Metabolites and lipids detected in human ovarian cancer cell lines

Cancer cell lines of ovarian origin were grown untreated and profiled for polar metabolites and lipids by LC-MS. The group includes several histological types, such as high-grade serous, clear cell, endometrioid and mucinous carcinomas, along with some non-epithelial tumours.

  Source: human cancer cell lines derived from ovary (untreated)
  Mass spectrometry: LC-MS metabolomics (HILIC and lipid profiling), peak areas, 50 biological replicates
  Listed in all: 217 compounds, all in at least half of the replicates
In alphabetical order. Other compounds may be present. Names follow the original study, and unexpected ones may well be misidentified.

  1-Methylnicotinamide
  2'-Deoxyadenosine
  2'-Deoxycytidine
  2-Aminoadipic acid
  2-Hydroxybutyric acid
  2-Hydroxyglutaric acid
  2-Oxoglutaric acid
  3-Methyladipic acid or Pimelic acid
  3-Phosphoglyceric acid
  4-Pyridoxic acid
  5-Hydroxyindoleacetic acid
  6-Phosphogluconic acid
  Acetylcholine
  Acetylglycine
  Aconitic acid
  Adenine
  Adenosine
  Adipic acid
  Alanine
  Allantoin
  AMP
  Anserine
  Anthranilic acid
  Arginine
  Asparagine
  Aspartic acid
  beta-Alanine
  Betaine
  Butyrylcarnitine or Isobutyrylcarnitine
  cAMP
  CAR 12:0
  CAR 14:0
  CAR 16:0
  CAR 18:0
  CAR 18:1
  CAR 20:4
  CAR 2:0
  CAR 3:0
  CAR 3:0;DC
  CAR 6:0
  Carnitine
  Carnosine
  CE 14:0
  CE 16:0
  CE 16:1
  CE 18:0
  CE 18:1
  CE 18:2
  CE 18:3
  CE 20:3
  CE 20:4
  CE 20:5
  CE 22:6
  Choline
  Citric acid
  Citrulline
  CMP
  Creatine
  Creatinine
  Cystathionine
  Cytidine
  dCMP
  DG 34:1
  DG 34:2
  DG 36:1
  DG 36:2
  Dihydroxyacetone phosphate or Glyceraldehyde 3-phosphate
  Dimethylglycine
  Erythrose 4-phosphate
  Fumaric acid or Maleic acid or 2-Oxoisovaleric acid
  GABA
  Gamma-butyrobetaine
  Glucuronic acid
  Glutamic acid
  Glutamine
  Glutathione
  Glutathione disulfide
  Glycerol 3-phosphate
  Glycerophosphocholine
  Glycine
  Glycodeoxycholic acid or Glycochenodeoxycholic acid
  GMP
  Guanosine
  Heptanoylcarnitine
  Hexose
  Hexose phosphate
  Hippuric acid
  Histidine
  Homocysteine
  Hydroxyproline
  Hypoxanthine
  Inosine
  Inositol
  Isocitric acid
  Isoleucine
  Kynurenic acid
  Kynurenine
  Lactic acid
  Leucine
  LPC 14:0
  LPC 16:0
  LPC 16:1
  LPC 18:0
  LPC 18:1
  LPC 18:2
  LPC 20:3
  LPC 20:4
  LPC 22:6
  LPE 16:0
  LPE 18:0
  LPE 18:1
  LPE 20:4
  LPE 22:6
  Lysine
  Malic acid
  Malondialdehyde
  Methionine
  Methionine sulfoxide
  N-Carbamoyl-beta-alanine
  NAD+
  NADP+
  Nicotinamide
  NMMA
  Ornithine
  Oxalic acid
  Pantothenic acid
  PC 32:0
  PC 32:1
  PC 32:2
  PC 34:1
  PC 34:2
  PC 34:3
  PC 34:4
  PC 36:1
  PC 36:2
  PC 36:3
  PC 36:4
  PC 38:2
  PC 38:4
  PC 38:5
  PC 38:6
  PC 40:6
  Phenylalanine
  Phosphocreatine
  Phosphoenolpyruvic acid
  Proline
  Putrescine
  Pyroglutamic acid
  Ribose 5-phosphate or Ribulose 5-phosphate
  S-Adenosylhomocysteine
  Sarcosine
  Serine
  Serotonin
  SM 34:1;O2
  SM 34:2;O2
  SM 40:1;O2
  SM with a 14:0 acyl chain
  SM with a 18:0 acyl chain
  SM with a 18:1 acyl chain
  SM with a 18:2 acyl chain
  SM with a 22:1 acyl chain
  SM with a 24:0 acyl chain
  SM with a 24:1 acyl chain
  Sorbitol
  Succinic acid or Methylmalonic acid
  Symmetric dimethylarginine or Asymmetric dimethylarginine
  Taurine
  Taurocholic acid
  Taurodeoxycholic acid or Taurochenodeoxycholic acid
  TG 46:0
  TG 46:1
  TG 46:2
  TG 48:0
  TG 48:1
  TG 48:2
  TG 48:3
  TG 50:0
  TG 50:1
  TG 50:2
  TG 50:3
  TG 52:1
  TG 52:2
  TG 52:3
  TG 52:4
  TG 52:5
  TG 54:1
  TG 54:2
  TG 54:3
  TG 54:4
  TG 54:5
  TG 54:6
  TG 54:7
  TG 56:2
  TG 56:3
  TG 56:4
  TG 56:5
  TG 56:6
  TG 56:7
  TG 56:8
  TG 58:6
  TG 58:7
  TG 58:8
  Thiamine
  Threonine
  Thymidine
  Thymine
  Tryptophan
  Tyrosine
  UDP-galactose or UDP-glucose
  UMP
  Uracil
  Uric acid
  Uridine
  Valerylcarnitine or Isovalerylcarnitine or 2-Methylbutyroylcarnitine
  Valine
  Xanthine
  Xanthosine

Coverage includes nucleotides, amino acids, carnitines and many triglyceride, phosphatidylcholine and cholesteryl ester species. The mix of histotypes means this profile describes ovarian cancer lines broadly, not any single subtype.